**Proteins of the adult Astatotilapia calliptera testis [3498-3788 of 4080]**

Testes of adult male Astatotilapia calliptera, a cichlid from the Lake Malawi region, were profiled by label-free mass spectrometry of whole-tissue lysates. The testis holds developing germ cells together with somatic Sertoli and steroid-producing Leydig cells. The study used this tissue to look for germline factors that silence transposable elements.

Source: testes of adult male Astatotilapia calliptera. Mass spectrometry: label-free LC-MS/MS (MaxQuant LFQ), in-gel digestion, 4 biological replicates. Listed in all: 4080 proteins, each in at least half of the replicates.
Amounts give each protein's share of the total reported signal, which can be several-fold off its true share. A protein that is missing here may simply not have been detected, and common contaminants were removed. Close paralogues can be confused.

gene_or_accession	protein	abundance (ppm)	found_in
ENSACLP00000018213.1	dimethylaniline monooxygenase	11	3/4
ca5a	carbonic anhydrase Va	11	2/4
fuk	fucose kinase	11	3/4
kdm3b	lysine demethylase 3B	11	3/4
vps4b	vacuolar protein sorting 4 hom	11	4/4
zbtb8os	zinc finger and BTB domain	11	3/4
ENSACLP00000033255.1	elongation factor 1-alpha	11	3/4
cutc	cutC copper transporter	11	4/4
trub1	TruB pseudouridine synthase fam	11	3/4
engase	endo-beta-N-acetylglucosamini	11	3/4
c1r	complement component 1, r subco	11	4/4
ncoa5	nuclear receptor coactivator 5	11	3/4
itln3		11	3/4
rock1	Rho associated coiled-coil con	11	3/4
ENSACLP00000041226.1		11	3/4
tm9sf4	transmembrane 9 superfamily	11	3/4
rnf141	ring finger protein 141	11	3/4
selenof	selenoprotein F	11	4/4
sfxn2	sideroflexin 2	11	3/4
smc2	structural maintenance of chromo	11	2/4
gtpbp1	GTP binding protein 1	11	3/4
smpd4	sphingomyelin phosphodiesterase 4	11	3/4
thoc7	THO complex 7	11	4/4
retreg2	reticulophagy regulator fami	11	2/4
poglut2	protein O-glucosyltransfera	11	4/4
gpc4	glypican-6-like	11	3/4
cc2d1b	coiled-coil and C2 domain cont	11	3/4
scgn	secretagogin-like	11	3/4
SCYL1	SCY1 like pseudokinase 1	11	2/4
ENSACLP00000000223.1	myosin light polypeptide 6-like	11	2/4
ankrd13a	ankyrin repeat domain 13A	11	4/4
slc4a4a	solute carrier family 4 memb	10	2/4
ptgesl	prostaglandin E synthase 2-li	10	2/4
lrrc6	leucine rich repeat containing 6	10	2/4
mtmr9	myotubularin related protein 9	10	3/4
atg5	autophagy related 5	10	3/4
znf598	zinc finger protein 598	10	3/4
aup1	AUP1 lipid droplet regulating V	10	4/4
ncdn	neurochondrin	10	4/4
pola2	DNA polymerase alpha 2, accesso	10	3/4
mau2	MAU2 sister chromatid cohesion f	10	4/4
dab2	DAB adaptor protein 2	10	3/4
YES1	YES proto-oncogene 1, Src famil	10	4/4
rcn1	reticulocalbin 1, EF-hand calci	10	2/4
ENSACLP00000014752.1		10	3/4
nolc1	nucleolar and coiled-body phos	10	4/4
cpdp	deoxyribodipyrimidine photo-ly	10	3/4
relch	RAB11 binding and LisH domain,	10	3/4
fam210b	family with sequence similarit	10	4/4
col4a6	collagen, type IV, alpha 6	10	3/4
opa3	outer mitochondrial membrane lip	10	3/4
calua	calumenin a	10	4/4
prkci	protein kinase C iota	10	3/4
ddx42	DEAD-box helicase 42	10	3/4
casp7	caspase 7	10	3/4
cdk7	cyclin dependent kinase 7	10	3/4
xylb	xylulokinase	10	3/4
ENSACLP00000026247.1	microtubule-associated protein futsch-like	10	4/4
ENSACLP00000012377.1		10	3/4
sympk	symplekin	10	4/4
pnpo	pyridoxamine 5-phosphate oxidase	10	2/4
slc44a2	solute carrier family 44 member	10	4/4
agtpbp1	cytosolic carboxypeptidase	10	3/4
cfap206	cilia and flagella associate	10	4/4
mmaa	metabolism of cobalamin associat	10	2/4
fkbpl	FKBP prolyl isomerase like	9.9	3/4
afap1l2	actin filament associated pro	9.9	4/4
stk38a	serine/threonine-protein kin	9.9	4/4
nop56	NOP56 ribonucleoprotein	9.9	3/4
ENSACLP00000017107.1		9.9	4/4
chtf8	chromosome transmission fidelit	9.8	3/4
prpf3	PRP3 pre-mRNA processing facto	9.8	3/4
rcn2	reticulocalbin 2	9.8	3/4
ints4	integrator complex subunit 4	9.8	3/4
slc30a7	solute carrier family 30 membe	9.7	2/4
ENSACLP00000029967.1		9.7	2/4
neto2b	neuropilin and tolloid like 2	9.7	3/4
GNA13	guanine nucleotide-binding prot	9.7	2/4
dpy19l1l	dpy-19 like C-mannosyltran	9.7	4/4
kif15	kinesin family member 15	9.7	4/4
zgc:152904	neural cell adhesion mole	9.7	4/4
tpx2	TPX2 microtubule nucleation fac	9.7	4/4
igsf8	immunoglobulin superfamily member	9.6	2/4
appl2	adaptor protein, phosphotyrosi	9.6	2/4
slc12a9	solute carrier family 12 mem	9.6	3/4
saraf	store-operated calcium entry a	9.6	4/4
uxs1	UDP-glucuronate decarboxylase 1	9.6	3/4
rmdn3	regulator of microtubule dyna	9.6	4/4
ENSACLP00000037616.1		9.6	4/4
ENSACLP00000004159.1	methyl-CpG-binding domain protein 3-like	9.6	4/4
ENSACLP00000017033.1		9.6	2/4
mtx3	metaxin 3	9.6	3/4
EPPK1	epiplakin 1	9.5	2/4
cox6b1	cytochrome c oxidase subunit 6	9.5	2/4
ints9	integrator complex subunit 9	9.5	3/4
tmed5	transmembrane emp24 domain-cont	9.5	3/4
csnk1g2a	casein kinase I	9.5	2/4
cfap97	cilia and flagella associated	9.5	4/4
dcp1a	decapping mRNA 1A	9.5	3/4
stx6	syntaxin 6	9.5	4/4
zgc:175088	F-box only protein 2-like	9.5	4/4
creld2	cysteine rich with EGF like	9.4	3/4
abhd14a	abhydrolase domain containin	9.4	4/4
hspa14	heat shock protein family A (	9.4	3/4
ENSACLP00000017394.1		9.4	4/4
ENSACLP00000004490.1	signal transducer and activator of transcription 5	9.4	4/4
prpf40a	PRP40 pre-mRNA processing fa	9.4	4/4
plcl1	phospholipase C like 1 (inacti	9.4	2/4
lgals8a	galectin-8-like	9.4	3/4
f2	prothrombin-like	9.4	2/4
trip11	thyroid hormone receptor inte	9.4	4/4
ENSACLP00000001864.1	complement decay-accelerating factor-like	9.4	2/4
capn1b	calpain-1 catalytic subunit-like	9.3	3/4
dap1b	death associated protein like	9.3	2/4
lin7c	lin-7 homolog C, crumbs cell p	9.3	2/4
ppp1caa	serine/threonine-protein phosp	9.3	2/4
ENSACLP00000020359.1		9.2	4/4
ENSACLP00000006259.1		9.2	2/4
c4b	complement 4B (Chido blood grou	9.2	3/4
map1lc3a	microtubule associated protein 1	9.2	2/4
sars2	seryl-tRNA synthetase 2, mitoc	9.2	4/4
pld3	phospholipase D family member 3	9.2	3/4
C1orf52	chromosome 17 C1orf52 homol	9.2	4/4
atl2	atlastin-2-like	9.2	3/4
cmtm7	CKLF-like MARVEL transmembran	9.1	2/4
hint3	histidine triad nucleotide bi	9.1	2/4
polr2j	RNA polymerase II subunit J	9.1	4/4
acad11	acyl-CoA dehydrogenase family	9.1	3/4
strn4	striatin, calmodulin binding p	9.1	2/4
vps16	VPS16 core subunit of CORVET a	9.1	3/4
ERC1	ELKS/Rab6-interacting/CAST fami	9	3/4
eif3d	eukaryotic translation initiation	9	3/4
srp14	signal recognition particle 14	9	4/4
phykpl	5-phosphohydroxy-L-lysine phos	9	2/4
ENSACLP00000004398.1	olfactomedin-4-like	9	2/4
fadd	Fas associated via death domain	9	3/4
adhfe1	alcohol dehydrogenase iron co	9	2/4
rab3gap2	RAB3 GTPase activating non-ca	8.9	3/4
ENSACLP00000030868.1	ring finger protein 181	8.9	3/4
rab7a	ras-related protein rab7	8.9	2/4
dek	protein DEK-like	8.9	3/4
ssr3	signal sequence receptor subun	8.9	2/4
zgc:112492		8.9	2/4
zzef1	zinc finger ZZ-type and EF-hand	8.9	3/4
timeless	timeless circadian regulato	8.9	3/4
ENSACLP00000021035.1		8.8	4/4
dus2	dihydrouridine synthase 2	8.8	3/4
ccdc90b	coiled-coil domain containin	8.8	3/4
ENSACLP00000031723.1		8.8	2/4
c3b.2	complement component c3b, tande	8.8	4/4
exosc4	exosome component 4	8.8	2/4
znf207b	zinc finger protein 207	8.7	3/4
nadsyn1	NAD synthetase 1	8.7	3/4
cyhr1	cysteine and histidine rich 1	8.7	3/4
CASP3	caspase 3	8.7	3/4
ENSACLP00000034540.1	sodium/potassium-transporting ATPase subunit alp	8.7	2/4
cog7	component of oligomeric golgi c	8.7	2/4
lig3	DNA ligase 3	8.6	4/4
parp16	poly(ADP-ribose) polymerase f	8.6	3/4
ehhadh	enoyl-CoA hydratase and 3-hyd	8.6	4/4
MYORG	myogenesis-regulating glycosid	8.6	3/4
armc9	armadillo repeat containing 9	8.6	3/4
ttc9c	tetratricopeptide repeat protei	8.5	3/4
ENSACLP00000035237.1	glycerol kinase-like	8.5	3/4
kdelr2a	KDEL endoplasmic reticulum p	8.5	3/4
trappc13	trafficking protein particl	8.5	3/4
si:dkey-30c15.10	anillin-like	8.5	3/4
msi2a	musashi RNA binding protein 2	8.4	4/4
ndufaf5	NADH:ubiquinone oxidoreductase c	8.4	4/4
arvcfb	ARVCF delta catenin family mem	8.4	3/4
gak	cyclin G associated kinase	8.4	4/4
ENSACLP00000001090.1	neurofilament heavy polypeptide-like	8.3	2/4
rrm2b	ribonucleotide reductase regu	8.3	4/4
phyh	phytanoyl-CoA 2-hydroxylase	8.3	2/4
agpat5	1-acylglycerol-3-phosphate O	8.3	3/4
tiprl	TOR signaling pathway regulator	8.3	2/4
ENSACLP00000006204.1		8.3	4/4
pfdn4	prefoldin subunit 4	8.2	2/4
fhl1b	four and a half LIM domains pr	8.2	3/4
rpz4	uncharacterized LOC113032049	8.2	2/4
commd5	COMM domain containing 5	8.2	3/4
ncapd2	non-SMC condensin I complex,	8.2	3/4
PFKP	phosphofructokinase, platelet b	8.2	4/4
lyrm5a	electron transfer flavoprotei	8.2	4/4
exosc5	exosome component 5	8.2	2/4
CHMP1B	charged multivesicular body p	8.2	2/4
dlg3	discs, large homolog 3 (Drosoph	8.1	4/4
DNAJA4	dnaJ homolog subfamily A membe	8.1	3/4
lss	lanosterol synthase	8.1	3/4
ENSACLP00000040308.1	transducin beta like 1 X-linked receptor 1	8.1	4/4
atp6v0a2b	ATPase H+ transporting V0	8.1	3/4
tp53i11b	tumor protein p53 inducible	8.1	3/4
ENSACLP00000026996.1		8	2/4
ppwd1	peptidylprolyl isomerase domain	8	2/4
srsf2b	serine/arginine-rich splicing fa	8	3/4
exoc1	exocyst complex component 1	8	4/4
UNC13C	unc-13 homolog C	8	2/4
tk2	thymidine kinase 2	7.9	4/4
hdlbpb	vigilin-like	7.9	3/4
mettl13	eEF1A lysine and N-terminal me	7.9	3/4
SYNPO2	synaptopodin 2	7.9	3/4
CDKAL1	CDK5 regulatory subunit associa	7.9	3/4
HYAL2	hyaluronidase 2	7.9	3/4
fam160b1	family with sequence similari	7.8	4/4
slc4a4b	electrogenic sodium bicarbon	7.8	3/4
vps11	VPS11 core subunit of CORVET an	7.7	2/4
ppp2r5d	protein phosphatase 2 regula	7.7	3/4
prpf4	pre-mRNA processing factor 4	7.7	2/4
im:7160594	major facilitator supe	7.7	3/4
ISYNA1	inositol-3-phosphate synthas	7.6	3/4
si:dkey-191g9.5	rap1 GTPase-GDP diss	7.6	2/4
stxbp6	syntaxin binding protein 6	7.6	4/4
ATP5MC2	ATP synthase F(0) complex su	7.6	2/4
ppil3	peptidylprolyl isomerase (cyc	7.6	2/4
ssu72	SSU72 homolog, RNA polymerase	7.6	3/4
msh6	mutS homolog 6	7.6	3/4
ccs	copper chaperone for superoxide d	7.6	2/4
ENSACLP00000038320.1		7.5	2/4
ENSACLP00000015711.1	dynein regulatory complex subunit 7	7.5	2/4
meak7	MTOR associated protein, eak-7 ho	7.5	3/4
smarca5	SWI/SNF related, matrix assoc	7.5	3/4
nol6	nucleolar protein 6	7.5	2/4
zgc:101679	factor VIII intron 22 prot	7.5	2/4
lpcat2	lysophosphatidylcholine acylt	7.5	4/4
ENSACLP00000022967.1		7.5	2/4
adam9	ADAM metallopeptidase domain 9	7.5	3/4
arhgap35b	rho GTPase-activating pro	7.5	2/4
ENSACLP00000018315.1		7.5	4/4
pef1	penta-EF-hand domain containing	7.4	2/4
ENSACLP00000012680.1	dnaJ homolog subfamily C member 7-like	7.4	4/4
ENSACLP00000017542.1		7.4	4/4
lipea	lipase, hormone-sensitive a	7.4	3/4
tatdn1	TatD DNase domain containing 1	7.4	2/4
ppp1cab	serine/threonine-protein pho	7.4	2/4
bud31	BUD31 homolog	7.4	3/4
mrrf	mitochondrial ribosome recycling	7.3	2/4
nop10	NOP10 ribonucleoprotein	7.3	3/4
braf	B-Raf proto-oncogene, serine/t	7.3	2/4
ssuh2rs1	protein SSUH2 homolog	7.3	3/4
ENSACLP00000026178.1	TLE family member 1, transcriptional corepressor	7.3	3/4
rabgap1	RAB GTPase activating protei	7.3	2/4
pih1d3	PIH1 domain containing 3	7.3	3/4
cnot3a	CCR4-NOT transcription comple	7.3	2/4
mat1a	S-adenosylmethionine synthase	7.3	2/4
gnpnat1	glucosamine-phosphate N-acet	7.2	4/4
oxsm	3-oxoacyl-ACP synthase, mitoch	7.2	3/4
ENSACLP00000027800.1		7.2	4/4
vps35l	VPS35 endosomal protein sortin	7.2	4/4
MYH10	myosin-10	7.2	2/4
ENSACLP00000007369.1		7.2	2/4
clic2	chloride intracellular channel	7.1	3/4
SLC12A2	solute carrier family 12 mem	7.1	4/4
ENSACLP00000020135.1	serine/arginine repetitive matrix protein 2-like	7	2/4
INF2	inverted formin, FH2 and WH2 do	7	3/4
ENSACLP00000014805.1	cytochrome P450 2J2-like	7	2/4
srp54	signal recognition particle 54	7	2/4
med20	mediator complex subunit 20	7	3/4
cpa4	carboxypeptidase A2-like	6.9	2/4
atp6v1c1a	V-type proton ATPase subun	6.9	3/4
ENSACLP00000018298.1	3-keto-steroid reductase-like	6.9	2/4
ddx46	DEAD-box helicase 46	6.9	3/4
rnf41	ring finger protein 41	6.9	3/4
lysmd2	LysM domain containing 2	6.8	2/4
si:dkey-27b3.2	Golgi phosphoprotein 3	6.8	3/4
slc30a9	solute carrier family 30 mem	6.8	2/4
slc25a19	solute carrier family 25 me	6.8	3/4
myo5aa	myosin VAa	6.7	2/4
nfyc	nuclear transcription factor Y	6.7	2/4
pex11b	peroxisomal biogenesis factor	6.7	3/4
APP	amyloid beta precursor protein	6.7	2/4
ENSACLP00000027273.1	armadillo repeat-containing protein 1-like	6.7	4/4
prmt7	protein arginine methyltransferas	6.6	2/4
ENSACLP00000005788.1	dehydrogenase/reductase SDR family member 11-lik	6.6	2/4
sema4e	semaphorin-4E-like	6.6	3/4
pi4k2a	phosphatidylinositol 4-kinase	6.6	3/4
ENSACLP00000019732.1	acyl-CoA synthetase long chain family member 6	6.6	2/4
plekha1a	pleckstrin homology domain	6.6	2/4
kntc1	kinetochore associated 1	6.6	4/4
si:dkey-98f17.5	uncharacterized LOC	6.6	2/4
madd	MAP-kinase activating death domai	6.5	4/4
tbc1d9	TBC1 domain family member 9B	6.5	3/4
prnpb	calcium-binding protein P-like	6.5	3/4
thoc1	THO complex 1	6.5	4/4
bcl10	BCL10 immune signaling adaptor	6.5	3/4
ENSACLP00000002780.1	glutaminase kidney isoform, mitochondrial-like	6.5	2/4
ENSACLP00000027223.1		6.5	3/4
dph1	diphthamide biosynthesis 1	6.4	2/4
agpat2	1-acyl-sn-glycerol-3-phosphat	6.4	2/4
ENSACLP00000035048.1	bactericidal permeability-increasing protein-like	6.4	2/4
camk2g2	calcium/calmodulin-dependen	6.4	2/4
chkb	choline kinase beta	6.4	2/4